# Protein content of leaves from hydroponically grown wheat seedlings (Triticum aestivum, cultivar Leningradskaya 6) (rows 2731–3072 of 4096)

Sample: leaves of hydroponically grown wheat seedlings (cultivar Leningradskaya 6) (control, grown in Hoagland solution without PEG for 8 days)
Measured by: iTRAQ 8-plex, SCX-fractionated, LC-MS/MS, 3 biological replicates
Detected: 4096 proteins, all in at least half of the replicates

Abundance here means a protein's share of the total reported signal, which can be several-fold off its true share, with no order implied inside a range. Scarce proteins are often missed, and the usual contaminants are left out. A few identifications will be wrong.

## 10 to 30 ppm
A0A3B5XW56, NAD(P)H-quinone oxidoreductase subunit S chloroplastic
A0A3B5Y1X4, Alpha/beta hydrolase fold-3 domain-containing protein
A0A3B5Y5J8, Guanine nucleotide-binding protein subunit beta-like protein A
A0A3B5YQP2, Subtilisin-chymotrypsin inhibitor-2A
A0A3B5YU22, PLAT domain-containing protein
A0A3B5YVZ6, lactoylglutathione lyase
A0A3B5YWS8, Arf-GAP domain-containing protein
A0A3B5Z3X9, VIP1 protein
A0A3B5Z4Q0, Uncharacterized protein
A0A3B5ZPI7, Uncharacterized protein
A0A3B5ZQ50, UBC core domain-containing protein
A0A3B5ZV97, PX domain-containing protein
A0A3B5ZWB6, Carboxymethylenebutenolidase homolog
A0A3B6AW32, Beta-amylase
A0A3B6B1C5, Glyceraldehyde-3-phosphate dehydrogenase
A0A3B6C182, Ancestral coatomer element 1 Sec16/Sec31 domain-containing protein
A0A3B6C2C2, Cathepsin propeptide inhibitor domain-containing protein
A0A3B6C7E6, polyribonucleotide nucleotidyltransferase
A0A3B6CAJ4, Pentacotripeptide-repeat region of PRORP domain-containing protein
A0A3B6D567, NADH:flavin oxidoreductase/NADH oxidase N-terminal domain-containing protein
A0A3B6DHZ2, Plastid lipid-associated protein/fibrillin conserved domain-containing protein
A0A3B6EG07, MAR-binding filament-like protein 1
A0A3B6EH38, Uncharacterized protein
A0A3B6EL25, Nucleoporin NSP1-like C-terminal domain-containing protein
A0A3B6FG29, 14-3-3 domain-containing protein
A0A3B6FN15, Uncharacterized protein
A0A3B6FNB6, Tryptophan synthase beta chain-like PALP domain-containing protein
A0A3B6FQU7, Protein SGT1 homolog
A0A3B6FS02, UDP-glucuronate decarboxylase
A0A3B6FTI5, Rhodanese domain-containing protein
A0A3B6FXH7, Essential protein Yae1 N-terminal domain-containing protein
A0A3B6GXH5, ATPase F1/V1/A1 complex alpha/beta subunit nucleotide-binding domain-containing protein
A0A3B6GZA5, Chorismate mutase
A0A3B6H2P5, Rhodanese domain-containing protein
A0A3B6ITW9, Uncharacterized protein
A0A3B6JL52, YTH domain-containing family protein
A0A3B6KAD3, Sulfurtransferase
A0A3B6KC92, Proteasome endopeptidase complex
A0A3B6KG55, Chalcone-flavonone isomerase family protein
A0A3B6KGZ2, DUF1350 domain-containing protein
A0A3B6KS87, Germin-like protein
A0A3B6LF30, K Homology domain-containing protein
A0A3B6LJ20, 4-coumarate--CoA ligase
A0A3B6MMT4, UspA domain-containing protein
A0A3B6MPH6, eIF-2B GDP-GTP exchange factor subunit alpha
A0A3B6MWE3, DUF3700 domain-containing protein
A0A3B6MYS7, Nuclear pore complex protein NUP1
A0A3B6NJV1, Glycosyltransferase
A0A3B6PQG6, VHS domain-containing protein
A0A3B6QEX3, Nuclear cap-binding protein subunit 2
A0A3B6QFR9, Ferredoxin thioredoxin reductase alpha chain domain-containing protein
A0A3B6QIC4, dynamin GTPase
A0A3B6RB35, Nucleoside phosphorylase domain-containing protein
A0A3B6RER4, 60S ribosomal protein L32
A0A3B6RPX4, RRM domain-containing protein
A0A3B6SCP3, L-ascorbate peroxidase
A0A3B6TH67, GH18 domain-containing protein
acT4, Putative acyl transferase 4
AFP-A1, Ninja-family protein 1
CAMPLR22A2D_LOCUS1332, Genome assembly chromosome: II
CAMPLR22A2D_LOCUS2375, Genome assembly chromosome: II
CAMPLR22A2D_LOCUS2436, Genome assembly chromosome: II
CAMPLR22A2D_LOCUS2609, Dirigent protein
CAMPLR22A2D_LOCUS2901, Genome assembly chromosome: II
CAMPLR22A2D_LOCUS4132, Genome assembly chromosome: II
CAMPLR22A2D_LOCUS4295, Genome assembly chromosome: II
CAMPLR22A2D_LOCUS4321, alpha-1 2-Mannosidase
CAMPLR22A2D_LOCUS4394, Genome assembly chromosome: II
DEAD1-B, RNA helicase
FBA13, Fructose-bisphosphate aldolase
GATB, Glutamyl-tRNA(Gln) amidotransferase subunit B chloroplastic/mitochondrial
GCP1, Probable tRNA N6-adenosine threonylcarbamoyltransferase mitochondrial
Hsp90.2-D1, Heat shock protein 90
LOC100037561, RRM domain-containing protein
LOC100682494, STI1 domain-containing protein
LOC101290625, FAD/NAD(P)-binding domain-containing protein
LOC101664700, Uncharacterized protein
LOC123041590, Peroxidase
LOC123043838, Nop domain-containing protein
LOC123044681, Sialidase domain-containing protein
LOC123045090, Peroxidase
LOC123045329, phosphoribosylformylglycinamidine synthase
LOC123045461, Uncharacterized protein
LOC123045698, Peroxidase
LOC123045982, TOG domain-containing protein
LOC123046277, AAA+ ATPase domain-containing protein
LOC123046498, protein-serine/threonine phosphatase
LOC123046808, Lipocalin/cytosolic fatty-acid binding domain-containing protein
LOC123048808, Uncharacterized protein
LOC123049405, Glutathione S-transferase
LOC123050100, Mitochondrial carnitine/acylcarnitine carrier-like protein
LOC123051103, Uncharacterized protein
LOC123051115, Stress-response A/B barrel domain-containing protein
LOC123051953, Haloacid dehalogenase-like hydrolase domain-containing protein Sgpp
LOC123052641, PDZ domain-containing protein
LOC123053213, Complex 1 LYR protein domain-containing protein
LOC123054516, AB hydrolase-1 domain-containing protein
LOC123055131, UBX domain-containing protein
LOC123055942, Uncharacterized protein
LOC123056002, Peptidyl-prolyl cis-trans isomerase
LOC123057086, Amidophosphoribosyltransferase
LOC123059798, Uncharacterized protein
LOC123059867, Peroxisomal membrane protein PEX14
LOC123059939, Peptidase A1 domain-containing protein
LOC123060482, Aminotransferase class I/classII domain-containing protein
LOC123061036, Pre-mRNA-splicing factor SPF27 homolog
LOC123061060, Aconitate hydratase
LOC123061409, Peptidase A1 domain-containing protein
LOC123061741, Mitochondrial processing peptidase beta subunit
LOC123062150, glutathione transferase
LOC123063202, Coiled-coil domain-containing protein SCD2
LOC123063225, Carboxypeptidase
LOC123065747, H/ACA ribonucleoprotein complex subunit
LOC123068992, MAR-binding filament-like protein 1-1
LOC123069035, DUF3143 domain-containing protein
LOC123069593, Gfo/Idh/MocA-like oxidoreductase N-terminal domain-containing protein
LOC123070589, Glutaredoxin-dependent peroxiredoxin
LOC123071427, SOUL heme-binding protein
LOC123072133, Carboxypeptidase
LOC123072409, Glucan endo-1 3-beta-D-glucosidase
LOC123075032, Glutathione S-transferase
LOC123077015, Uncharacterized protein
LOC123077098, DUF6598 domain-containing protein
LOC123077174, Uncharacterized protein
LOC123077248, Enoyl reductase (ER) domain-containing protein
LOC123077615, NADH-cytochrome b5 reductase
LOC123078014, Isocitrate dehydrogenase
LOC123078347, RNA helicase
LOC123078472, Uncharacterized protein
LOC123078920, chitinase
LOC123079184, 3-hydroxyisobutyryl-CoA hydrolase
LOC123079251, Mitochondrial import inner membrane translocase subunit TIM50
LOC123079258, Uncharacterized protein
LOC123080106, Prokaryotic-type class I peptide chain release factors domain-containing protein
LOC123080437, 2-hydroxyacyl-CoA lyase
LOC123080935, Aspartyl aminopeptidase
LOC123080981, Protein FLX-like 3
LOC123084883, Photosynthetic NDH subunit of subcomplex B 2 chloroplastic
LOC123084884, Phosphoserine aminotransferase
LOC123085968, RRM domain-containing protein
LOC123086146, CCT-theta
LOC123086547, Pyruvate kinase
LOC123086554, BZIP domain-containing protein
LOC123087269, Ferredoxin
LOC123087383, NADP-dependent oxidoreductase domain-containing protein
LOC123087672, Water stress and hypersensitive response domain-containing protein
LOC123087814, phosphoribosylformylglycinamidine cyclo-ligase
LOC123088496, Ribosomal protein L6 alpha-beta domain-containing protein
LOC123090570, 5-methyltetrahydropteroyltriglutamate--homocysteine S-methyltransferase
LOC123090705, F1N21.17
LOC123091163, Clp R domain-containing protein
LOC123091307, Aldehyde dehydrogenase
LOC123092066, 68 kDa protein HP68
LOC123092198, Uroporphyrinogen decarboxylase
LOC123092374, 4-coumarate--CoA ligase
LOC123092853, LisH domain-containing protein
LOC123093205, Phosphoserine aminotransferase
LOC123093730, Serine carboxypeptidase-like 18
LOC123094083, Alanine--tRNA ligase
LOC123096152, Semialdehyde dehydrogenase NAD-binding domain-containing protein
LOC123096455, WH1 domain-containing protein
LOC123096520, ethanolamine-phosphate cytidylyltransferase
LOC123096669, Phytocyanin domain-containing protein
LOC123096717, SGNH hydrolase-type esterase domain-containing protein
LOC123096726, Uncoupling protein
LOC123097143, S5 DRBM domain-containing protein
LOC123097184, UDP-arabinopyranose mutase
LOC123097261, DEK-C domain-containing protein
LOC123097720, Aminotransferase class I/classII domain-containing protein
LOC123097813, Arogenate dehydratase
LOC123097814, L-ascorbate peroxidase
LOC123097821, 50S ribosomal protein L10 chloroplastic
LOC123098316, Glycosyl hydrolase family 95 N-terminal domain-containing protein
LOC123098931, Mitochondrial outer membrane protein porin 6
LOC123099077, pyridoxal 5'-phosphate synthase
LOC123102117, Ribosomal protein S10 domain-containing protein
LOC123103446, UBC core domain-containing protein
LOC123103532, MHD1 domain-containing protein
LOC123104030, Glucose-6-phosphate isomerase
LOC123104245, FAD dependent oxidoreductase domain-containing protein
LOC123104580, Protein XAP5 CIRCADIAN TIMEKEEPER
LOC123104903, Serine/threonine-protein phosphatase
LOC123104941, Uncharacterized protein
LOC123105479, Thioredoxin
LOC123105637, Protein FLC EXPRESSOR
LOC123105984, Aromatic amino acid beta-eliminating lyase/threonine aldolase domain-containing protein
LOC123106169, Nascent polypeptide-associated complex subunit beta
LOC123106446, Arginine/serine-rich splicing factor
LOC123110114, phosphopyruvate hydratase
LOC123110436, Phosphoribulokinase/uridine kinase domain-containing protein
LOC123110831, shikimate dehydrogenase (NADP(+))
LOC123110954, Clp R domain-containing protein
LOC123111065, L-ascorbate peroxidase
LOC123111796, Uncharacterized protein
LOC123111831, Serine-threonine kinase receptor-associated protein
LOC123111963, phenylalanine--tRNA ligase
LOC123112162, Fe2OG dioxygenase domain-containing protein
LOC123113041, C2 NT-type domain-containing protein
LOC123113281, DUF3700 domain-containing protein
LOC123113497, Citrate synthase
LOC123113894, Mitochondrial Rho GTPase
LOC123114335, NAD-dependent epimerase/dehydratase domain-containing protein
LOC123119125, phosphopyruvate hydratase
LOC123119132, RRM domain-containing protein
LOC123119404, TATA-binding protein interacting (TIP20) domain-containing protein
LOC123119443, Sulfurtransferase
LOC123119474, NADP-dependent oxidoreductase domain-containing protein
LOC123119880, phenylalanine--tRNA ligase
LOC123120132, DUF1338 domain-containing protein
LOC123120140, WH1 domain-containing protein
LOC123120361, Peroxidase
LOC123120571, LOV domain-containing protein
LOC123120631, aspartate--tRNA ligase
LOC123121469, Enoyl reductase (ER) domain-containing protein
LOC123122137, 4-hydroxy-7-methoxy-3-oxo-3 4-dihydro-2H-1 4-benzoxazin-2-yl glucosidebeta-D-glucosidase
LOC123122406, Alpha-galactosidase
LOC123122440, Chloroplast inner envelope protein
LOC123123050, ribose-5-phosphate isomerase
LOC123123478, Dihydrolipoamide acetyltransferase component of pyruvate dehydrogenase complex
LOC123123853, U2A'/phosphoprotein 32 family A C-terminal domain-containing protein
LOC123127221, cinnamyl-alcohol dehydrogenase
LOC123127597, Rhodanese domain-containing protein
LOC123127827, Uncharacterized protein
LOC123127855, STI1 domain-containing protein
LOC123128264, DUF985 domain-containing protein
LOC123128427, Peptidase M16C associated domain-containing protein
LOC123128471, 50S ribosomal protein L29 chloroplastic
LOC123128495, AAA+ ATPase domain-containing protein
LOC123128568, Mitochondrial phosphate transporter
LOC123128593, allene-oxide cyclase
LOC123128761, Cytosol aminopeptidase domain-containing protein
LOC123129123, Electron transfer flavoprotein subunit beta
LOC123130114, Peroxidase
LOC123131688, Allene oxide synthase
LOC123132265, Peptidase A1 domain-containing protein
LOC123133840, 60S ribosomal protein L4 C-terminal domain-containing protein
LOC123135351, FG-GAP repeat-containing protein
LOC123136052, GPI inositol-deacylase
LOC123136793, Histone H2A
LOC123137495, Uncharacterized protein
LOC123137593, Ferredoxin thioredoxin reductase alpha chain domain-containing protein
LOC123137789, Thylakoid lumenal protein TL20.3 chloroplastic
LOC123137907, Cysteine proteinase inhibitor
LOC123138305, UspA domain-containing protein
LOC123139149, DNA replication licensing factor MCM5
LOC123142280, Uncharacterized protein
LOC123142988, Chalcone synthase
LOC123143141, RRM domain-containing protein
LOC123143304, Dipeptidylpeptidase IV N-terminal domain-containing protein
LOC123143460, Cellulose synthase
LOC123143563, Complex 1 LYR protein domain-containing protein
LOC123143657, Calnexin
LOC123144055, Nucleoid-associated protein
LOC123144717, Protein HHL1 chloroplastic
LOC123144748, Uncharacterized protein
LOC123144908, CN hydrolase domain-containing protein
LOC123145298, Non-haem dioxygenase N-terminal domain-containing protein
LOC123145337, Enhancer of mRNA-decapping protein 4 WD40 repeat region domain-containing protein
LOC123145442, Annexin
LOC123145880, Clu domain-containing protein
LOC123146288, Electron transfer flavoprotein subunit beta
LOC123146349, Pentacotripeptide-repeat region of PRORP domain-containing protein
LOC123147320, MSP domain-containing protein
LOC123147859, Protein DGCR14
LOC123148136, Serine-threonine kinase receptor-associated protein
LOC123148378, Glutaredoxin-dependent peroxiredoxin
LOC123148611, Putative gamma-glutamylcyclotransferase
LOC123149625, DNA damage-binding protein 1
LOC123149765, AAA+ ATPase domain-containing protein
LOC123150147, Argonaute 4
LOC123150603, Thioredoxin domain-containing protein
LOC123154477, peptidylprolyl isomerase
LOC123155690, DCD domain-containing protein
LOC123156086, glycine--tRNA ligase
LOC123156700, Ubiquitin-like modifier-activating enzyme 5
LOC123156833, Uncharacterized protein
LOC123157061, Multiple organellar RNA editing factor 8 chloroplastic/mitochondrial
LOC123157112, protein-serine/threonine phosphatase
LOC123159904, indole-3-glycerol-phosphate synthase
LOC123160185, Uncharacterized protein
LOC123160581, X8 domain-containing protein
LOC123161708, Histone H2A
LOC123161880, Acylphosphatase
LOC123163755, Protein kinase domain-containing protein
LOC123164094, Ubiquitin receptor RAD23
LOC123164113, UMP-CMP kinase
LOC123165480, Beta-galactosidase
LOC123165688, 3-phosphoshikimate 1-carboxyvinyltransferase
LOC123166769, Glutaredoxin-dependent peroxiredoxin
LOC123166960, Magnesium-protoporphyrin IX methyltransferase C-terminal domain-containing protein
LOC123168634, Thioredoxin domain-containing protein
LOC123168675, Acyl-coenzyme A oxidase
LOC123169239, Ubiquitin-like domain-containing protein
LOC123180126, Co-chaperone protein p23
LOC123180339, Protein kinase domain-containing protein
LOC123180971, Chaperonin CPN60-2 mitochondrial
LOC123181241, AB hydrolase-1 domain-containing protein
LOC123181468, J domain-containing protein
LOC123181844, Annexin
LOC123181902, argininosuccinate synthase
LOC123181917, Peptide-N4-(N-acetyl-beta-glucosaminyl)asparagine amidase A
LOC123182422, Endoplasmic reticulum vesicle transporter C-terminal domain-containing protein
LOC123182660, Clp R domain-containing protein
LOC123182686, Mitochondrial-processing peptidase subunit alpha
LOC123182950, Uncharacterized protein
LOC123183847, Peroxisomal membrane protein PEX14
LOC123187504, thioredoxin-dependent peroxiredoxin
LOC123187571, Xylose isomerase
LOC123187896, DUF4057 domain-containing protein
LOC123188951, LOV domain-containing protein
LOC123189205, Uncharacterized protein
LOC123189215, Nicotinate phosphoribosyltransferase
LOC123189408, Glutathione hydrolase
LOC123190856, RRM domain-containing protein
LOC543338, Caffeoyl-CoA O-methyltransferase
LOC543436, Ribosomal protein L19
LOC606365, Peroxidase
Lpx, Lipoxygenase
NAS9-A, Nicotianamine synthase
O24396, Adenylosuccinate synthetase, chloroplastic
OMT3, O-methyltransferase 3
PDI3, Protein disulfide-isomerase
PFK, ATP-dependent 6-phosphofructokinase
Q58QF6, Delta-1-pyrroline-5-carboxylate synthase
Q9AXK6, Sucrose-phosphatase
RPL21, 60S ribosomal protein L21
SAP, Senescence-associated protein
TAA_ctg0079b.00040.1, Alpha-1 4 glucan phosphorylase
TRAES_3BF042100040CFD_c1, OBG-type G domain-containing protein
TRAES_3BF042100190CFD_c1, carbamoyl-phosphate synthase (glutamine-hydrolyzing)
TRAES_3BF049000020CFD_c1, (bread wheat) hypothetical protein
TRAES_3BF073600030CFD_c1, Glutaredoxin-dependent peroxiredoxin
TRAES_3BF086800040CFD_c1, 4-(cytidine 5'-diphospho)-2-C-methyl-D-erythritol kinase
TRAES_3BF089200070CFD_c1, Trans-cinnamate 4-monooxygenase
TRAES_3BF096800100CFD_c1, Uncharacterized protein
TRAES_3BF105700010CFD_c1, PITH domain-containing protein
TRAES_3BF115600270CFD_c1, RNase III domain-containing protein
TRAES_3BF139100030CFD_c1, Uridine 5'-monophosphate synthase
TUBA-4A, Tubulin alpha chain
TUBB4, Tubulin beta-4 chain
WCSP2, Cold shock domain protein 2
Xip-R1, Xylanase inhibitor